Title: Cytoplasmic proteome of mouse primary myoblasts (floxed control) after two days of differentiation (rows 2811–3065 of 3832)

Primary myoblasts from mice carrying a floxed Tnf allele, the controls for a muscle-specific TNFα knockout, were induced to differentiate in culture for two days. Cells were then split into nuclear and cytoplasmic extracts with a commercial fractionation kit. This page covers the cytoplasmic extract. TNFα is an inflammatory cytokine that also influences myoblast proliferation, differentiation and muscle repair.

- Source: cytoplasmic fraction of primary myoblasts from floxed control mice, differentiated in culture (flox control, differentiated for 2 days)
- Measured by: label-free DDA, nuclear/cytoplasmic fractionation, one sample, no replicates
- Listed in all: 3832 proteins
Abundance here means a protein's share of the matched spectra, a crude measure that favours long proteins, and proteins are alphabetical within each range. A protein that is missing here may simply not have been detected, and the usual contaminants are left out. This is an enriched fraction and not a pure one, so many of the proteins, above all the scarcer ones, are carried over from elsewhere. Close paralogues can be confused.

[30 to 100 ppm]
- Aars2 [Q14CH7] | known location: mitochondrion
- Abcg2 [Q7TMS5] | known location: cell membrane and apical cell membrane
- Abhd10 [Q6PE15] | known location: mitochondrion
- Acbd5 [Q5XG73] | known location: peroxisome
- Acyp2 [P56375]
- Adck1 [Q9D0L4] | known location: mitochondrion
- Agfg1 [Q8K2K6] | known location: nucleus and cytoplasmic vesicle
- Ahcyl2 [Q68FL4] | known location: cytoplasm and microsome
- Akap8 [Q9DBR0] | known location: nucleus and nucleolus
- Alg11 [Q3TZM9] | known location: endoplasmic reticulum
- Anp32b [Q9EST5] | known location: nucleus
- Anp32e [P97822] | known location: cytoplasm and nucleus
- Apip [Q9WVQ5] | known location: cytoplasm
- Arhgap31 [A6X8Z5] | known location: cell projection and lamellipodium
- Arhgef10 [Q8C033]
- Arl6 [O88848] | known location: cell projection and cilium membrane
- Armt1 [A6H630]
- Atp6v1d [P57746] | known location: membrane and cytoplasmic vesicle
- Bckdha [P50136] | known location: mitochondrion
- Bola1 [Q9D8S9] | known location: mitochondrion
- Bsdc1 [Q80Y55]
- Btd [Q8CIF4] | known location: secreted and extracellular space
- Bub3 [Q9WVA3] | known location: nucleus and chromosome
- C1galt1 [Q9JJ06] | known location: membrane
- Calcoco1 [Q8CGU1] | known location: cytoplasm and nucleus
- Camsap1 [A2AHC3] | known location: cytoplasm and cytoskeleton
- Cant1 [Q8VCF1] | known location: endoplasmic reticulum and Golgi
- Cbx1 [P83917] | known location: nucleus
- Cc2d1a [Q8K1A6] | known location: cytoplasm and nucleus
- Ccdc50 [Q810U5] | known location: cytoplasm
- Ccn4 [O54775] | known location: secreted
- Cdc123 [Q8CII2] | known location: cytoplasm
- Cfdp1 [O88271] | known location: chromosome and centromere
- Chkb [O55229]
- Chrnb1 [P09690] | known location: postsynaptic cell membrane and cell membrane
- Chrng [P04760] | known location: postsynaptic cell membrane and cell membrane
- Chst12 [Q99LL3] | known location: Golgi
- Cltb [Q6IRU5] | known location: cytoplasmic vesicle membrane and membrane
- Coa3 [Q9D2R6] | known location: mitochondrion
- Cog6 [Q8R3I3] | known location: Golgi
- Col8a1 [Q00780] | known location: secreted and extracellular space
- Commd9 [Q8K2Q0] | known location: nucleus and cytoplasmic vesicle
- Cops7b [Q8BV13] | known location: cytoplasm and nucleus
- Coro1b [Q9WUM3] | known location: cytoplasm and cytoskeleton
- Cst3 [P21460] | known location: secreted
- Cyria [Q8BHZ0] | known location: membrane
- Cyth3 [O08967] | known location: cytoplasm and cytosol
- Dcp1a [Q91YD3] | known location: cytoplasm and p-body
- Dctn5 [Q9QZB9] | known location: cytoplasm and cytoskeleton
- Dennd4c [A6H8H2] | known location: cytoplasmic vesicle membrane and cell membrane
- Dhodh [O35435] | known location: mitochondrion
- Dhrs7b [Q99J47] | known location: endoplasmic reticulum
- Dis3l2 [Q8CI75] | known location: cytoplasm and p-body
- Dnaaf5 [B9EJR8] | known location: cytoplasm and cytoplasmic granule
- Dnaja3 [Q99M87] | known location: mitochondrion and cytoplasm
- Dnajc1 [Q61712] | known location: endoplasmic reticulum and nucleus
- Dnajc19 [Q9CQV7] | known location: mitochondrion
- Dnase2 [P56542] | known location: lysosome
- Drap1 [Q9D6N5] | known location: nucleus
- Ecsit [Q9QZH6] | known location: cytoplasm and nucleus
- Edil3 [O35474] | known location: secreted
- Eef2k [O08796]
- Emc7 [Q9EP72] | known location: endoplasmic reticulum
- Enoph1 [Q8BGB7] | known location: cytoplasm and nucleus
- Epdr1 [Q99M71] | known location: lysosome and secreted
- Ephb4 [P54761] | known location: cell membrane
- Exoc5 [Q3TPX4] | known location: cytoplasm and midbody
- Exoc8 [Q6PGF7] | known location: cytoplasm and perinuclear region
- Fads2 [Q9Z0R9] | known location: endoplasmic reticulum
- Fbln1 [Q08879] | known location: secreted and extracellular space
- Fbxl20 [Q9CZV8] | known location: cytoplasm
- Fbxo22 [Q78JE5] | known location: cytoplasm and myofibril
- Fen1 [P39749] | known location: nucleus and nucleolus
- Flrt2 [Q8BLU0] | known location: cell membrane and endoplasmic reticulum
- Fmnl3 [Q6ZPF4] | known location: cytoplasm and cell membrane
- Fndc3a [Q8BX90] | known location: Golgi
- Fntb [Q8K2I1]
- Ftsj1 [Q8CBC7] | known location: cytoplasm and nucleus
- Fuca2 [Q99KR8] | known location: secreted
- Furin [P23188] | known location: Golgi and cell membrane
- Fzd1 [O70421] | known location: cell membrane
- Gale [Q8R059]
- Galnt10 [Q6P9S7] | known location: Golgi
- Gatb [Q99JT1] | known location: mitochondrion
- Gcat [O88986] | known location: mitochondrion and nucleus
- Gga1 [Q8R0H9] | known location: Golgi and endosome membrane
- Ghdc [Q99J23] | known location: endoplasmic reticulum and nucleus
- Gid8 [Q9D7M1] | known location: cytoplasm and nucleus
- Gm58354 [A0AAQ4VMW9]
- Gmfb [Q9CQI3]
- Gosr2 [O35166] | known location: Golgi and endoplasmic reticulum
- Gpt2 [Q8BGT5]
- Gpx1 [P11352] | known location: cytoplasm and mitochondrion
- Gpx4 [O70325] | known location: mitochondrion and cytoplasm
- Gstt3 [Q99L20] | known location: cytoplasm
- Gtf2f2 [Q8R0A0] | known location: nucleus
- Hbs1l [Q69ZS7] | known location: cytoplasm
- Hdac1 [O09106] | known location: nucleus
- Heatr3 [Q8BQM4]
- Heatr6 [Q6P1G0]
- Hnrnpm [Q9D0E1] | known location: nucleus
- Hscb [Q8K3A0] | known location: cytoplasm and mitochondrion
- Hspa12b [Q9CZJ2]
- Ifi204 [P0DOV2] | known location: nucleus and nucleolus
- Ifi211 [P0DOV1] | known location: nucleus
- Ift25 [Q9D6H2] | known location: cell projection and cilium
- Ilf2 [Q9CXY6] | known location: nucleus and nucleolus
- Irgq [Q8VIM9] | known location: lysosome and cytoplasmic vesicle
- Itch [Q8C863] | known location: cell membrane and cytoplasm
- Itpr2 [Q9Z329] | known location: endoplasmic reticulum and cytoplasmic vesicle
- Ivns1abp [Q920Q8] | known location: cytoplasm and cytoskeleton
- Jsrp1 [Q3MI48] | known location: sarcoplasmic reticulum membrane and endoplasmic reticulum
- Kctd5 [Q8VC57] | known location: cytoplasm and cytosol
- Kiaa2013 [Q91X21] | known location: membrane
- Kif3b [Q61771] | known location: cytoplasm and cytoskeleton
- Kirrel1 [Q80W68] | known location: cell membrane
- Klc4 [Q9DBS5] | known location: cytoplasm and cytoskeleton
- Kyat3 [Q71RI9]
- Lancl1 [O89112] | known location: cytoplasm and cell membrane
- Lancl2 [Q9JJK2] | known location: nucleus and cytoplasm
- Larp4 [Q8BWW4] | known location: cytoplasm and stress granule
- Larp7 [Q05CL8] | known location: nucleus and nucleoplasm
- Lmf2 [Q8C3X8] | known location: endoplasmic reticulum
- Lpl [P11152] | known location: cell membrane and secreted
- Luzp1 [Q8R4U7] | known location: cytoplasm and cytoskeleton
- Marchf5 [Q3KNM2] | known location: mitochondrion and endoplasmic reticulum
- Mark2 [Q05512] | known location: cell membrane and lateral cell membrane
- Mccc1 [Q99MR8] | known location: mitochondrion
- Mccc2 [Q3ULD5] | known location: mitochondrion
- Mcts1 [Q9DB27] | known location: cytoplasm
- Metap2 [O08663] | known location: cytoplasm
- Mff [Q6PCP5] | known location: mitochondrion and peroxisome
- Mfsd10 [Q9D2V8] | known location: nucleus and cell membrane
- Mgll [O35678] | known location: cytoplasm and cytosol
- Mios [Q8VE19] | known location: lysosome
- Mlst8 [Q9DCJ1] | known location: lysosome and cytoplasm
- Mmab [Q9D273] | known location: mitochondrion
- Mpdz [Q8VBX6] | known location: cell membrane and apical cell membrane
- Mrpl2 [Q9D773] | known location: mitochondrion
- Mrpl22 [Q8BU88] | known location: mitochondrion
- Mrpl23 [O35972] | known location: mitochondrion
- Mrpl49 [Q9CQ40] | known location: mitochondrion
- Mrpl9 [Q99N94] | known location: mitochondrion
- Mrps17 [Q9CQE3] | known location: mitochondrion
- Mrps2 [Q924T2] | known location: mitochondrion
- Mrps24 [Q9CQV5] | known location: mitochondrion
- Mrps31 [Q61733] | known location: mitochondrion
- Mt2 [P02798]
- Mthfd2 [P18155] | known location: mitochondrion
- Mtmr6 [Q8VE11] | known location: cytoplasm and endoplasmic reticulum
- Mvd [Q99JF5] | known location: cytoplasm
- Myh4 [Q5SX39] | known location: cytoplasm and myofibril
- Myo10 [F8VQB6] | known location: cytoplasm and cytosol
- Mypn [Q5DTJ9] | known location: cytoplasm and nucleus
- Ndufb4 [Q9CQC7] | known location: mitochondrion
- Ndufb5 [Q9CQH3] | known location: mitochondrion
- Ndufs8 [Q8K3J1] | known location: mitochondrion
- Necap2 [Q9D1J1] | known location: cytoplasmic vesicle and clathrin-coated vesicle membrane
- Neu1 [O35657] | known location: lysosome and cell membrane
- Notch2 [O35516] | known location: cell membrane and nucleus
- Npr2 [Q6VVW5] | known location: cell membrane
- Nrp2 [O35375] | known location: membrane
- Nt5dc3 [Q3UHB1]
- Nudt21 [Q9CQF3] | known location: nucleus and cytoplasm
- Nup62 [Q63850] | known location: nucleus and nuclear pore complex
- Otud4 [B2RRE7] | known location: cytoplasm and nucleus
- Oxnad1 [Q8VE38]
- Oxsm [Q9D404] | known location: mitochondrion
- Pabpn1 [Q8CCS6] | known location: cytoplasm and nucleus
- Pak1ip1 [Q9DCE5] | known location: nucleus and nucleolus
- Palm [Q9Z0P4] | known location: cell membrane and cell projection
- Pcdh7 [A0A0A6YY83]
- Pggt1b [Q8BUY9]
- Phpt1 [Q9DAK9] | known location: cytoplasm
- Pigk [Q9CXY9] | known location: endoplasmic reticulum
- Pik3ca [P42337]
- Plin2 [P43883] | known location: membrane and lipid droplet
- Plscr3 [Q9JIZ9] | known location: mitochondrion and nucleus
- Pnpla6 [Q3TRM4] | known location: endoplasmic reticulum
- Polr2a [P08775] | known location: nucleus and cytoplasm
- Polr2m [Q6P6I6] | known location: nucleus
- Ppp1r8 [Q8R3G1] | known location: nucleus
- Prkra [Q9WTX2] | known location: cytoplasm and perinuclear region
- Prps1 [Q9D7G0]
- Ptbp3 [Q8BHD7]
- Pten [O08586] | known location: cytoplasm and nucleus
- Ptprf [A2A8L5] | known location: membrane
- Ptx3 [P48759] | known location: secreted
- Pura [P42669] | known location: nucleus
- Pus1 [Q9WU56] | known location: nucleus and cytoplasm
- Pus10 [Q9D3U0] | known location: nucleus and cytoplasm
- Pwp1 [Q99LL5] | known location: nucleus and nucleolus
- UPF0449 protein C19orf25 homolog (Q9D7E4)
- Rad23a [P54726] | known location: nucleus
- Ranbp9 [P69566] | known location: cytoplasm and cell membrane
- Rbbp4 [Q60972] | known location: nucleus and chromosome
- Rictor [Q6QI06] | known location: cell membrane and endoplasmic reticulum
- Ripor1 [Q68FE6] | known location: cytoplasm and Golgi
- Rpa2 [Q62193] | known location: nucleus and pml body
- Rrm2 [P11157] | known location: cytoplasm and nucleus
- Rwdd1 [Q9CQK7]
- Sarnp [Q9D1J3] | known location: nucleus
- Scd1 [P13516] | known location: endoplasmic reticulum and microsome membrane
- Scn7a [B1AYL1] | known location: cell membrane
- Scrn1 [Q9CZC8] | known location: cytoplasm
- Sfr1 [Q8BP27] | known location: nucleus
- Sh3pxd2b [A2AAY5] | known location: cytoplasm and cell projection
- Sirt5 [Q8K2C6] | known location: mitochondrion and cytoplasm
- Slc11a2 [P49282] | known location: Golgi and early endosome membrane
- Slc12a2 [P55012] | known location: basolateral cell membrane
- Slc12a7 [Q9WVL3] | known location: cell membrane
- Slc16a1 [P53986] | known location: cell membrane and basolateral cell membrane
- Slc27a3 [O88561] | known location: mitochondrion
- Slc4a2 [P13808] | known location: apical cell membrane and basolateral cell membrane
- Slc4a7 [Q8BTY2] | known location: basolateral cell membrane and apical cell membrane
- Slc9a6 [A1L3P4] | known location: endosome membrane and recycling endosome membrane
- Snx30 [Q8CE50] | known location: early endosome membrane
- Spryd7 [Q3TFQ1]
- Sra1 [Q80VJ2] | known location: nucleus and cytoplasm
- Srp9 [P49962] | known location: cytoplasm
- Srpk1 [O70551] | known location: cytoplasm and nucleus
- Srsf3 [P84104] | known location: nucleus and cytoplasm
- Stard3nl [Q9DCI3] | known location: late endosome membrane
- Stk39 [Q9Z1W9] | known location: cytoplasm and nucleus
- Stx4 [P70452] | known location: cell membrane and cell projection
- Svep1 [A2AVA0] | known location: secreted and nucleus
- Tbc1d5 [Q80XQ2] | known location: endosome membrane and cytoplasmic vesicle
- Tbk1 [Q9WUN2] | known location: cytoplasm
- Tbl2 [Q9R099]
- Tbpl1 [P62340] | known location: cytoplasm and nucleus
- Timm29 [Q8BGX2] | known location: mitochondrion
- Timp1 [P12032] | known location: secreted
- Tmem176a [Q9DCS1] | known location: membrane
- Tmem214 [Q8BM55] | known location: endoplasmic reticulum
- Tmem259 [Q8CIV2] | known location: endoplasmic reticulum
- Tnnc2 [P20801]
- Tppp3 [Q9CRB6] | known location: cytoplasm and cytoskeleton
- Trappc5 [Q9CQA1] | known location: Golgi and endoplasmic reticulum
- Trmt6 [Q8CE96] | known location: nucleus
- Tsr1 [Q5SWD9] | known location: nucleus and nucleolus
- Ttc1 [Q91Z38]
- Ttc38 [A3KMP2]
- Tubgcp2 [Q921G8] | known location: cytoplasm and cytoskeleton
- Tubgcp4 [Q9D4F8] | known location: cytoplasm and cytoskeleton
- Txndc15 [Q6P6J9] | known location: cell projection and cilium membrane
- Uap1 [Q91YN5] | known location: cytoplasm and cytosol
- Ubap2 [Q91VX2] | known location: nucleus and chromosome
- Ubl4a [P21126] | known location: cytoplasm and cytosol
- Vps11 [Q91W86] | known location: late endosome membrane and lysosome
- Vps18 [Q8R307] | known location: late endosome membrane and lysosome
- Vps25 [Q9CQ80] | known location: cytoplasm and endosome membrane
- Wrnip1 [Q91XU0] | known location: nucleus and cytoplasm
- Xpo4 [Q9ESJ0] | known location: cytoplasm and nucleus
- Zc3h15 [Q3TIV5] | known location: cytoplasm and nucleus
- Znf622 [Q91VY9] | known location: cytoplasm and nucleus